# Cricetulus griseus I79_004334 (Voltage-dependent anion-selective channel protein 1)

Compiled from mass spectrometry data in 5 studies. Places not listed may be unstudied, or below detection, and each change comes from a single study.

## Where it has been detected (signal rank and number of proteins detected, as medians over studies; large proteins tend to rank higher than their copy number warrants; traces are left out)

- CHO-K1GS cells	rank 160 of 4700 (1 study)
- CHO-K1 cells	rank 330 of 4400 (3 studies, 310 to 490)
- V79 cells	rank 1200 of 2200 (1 study)

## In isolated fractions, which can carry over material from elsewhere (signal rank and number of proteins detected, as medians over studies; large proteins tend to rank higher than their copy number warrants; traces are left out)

- CHO cells, subcellular fractions pooled	rank 190 of 4600 (1 study)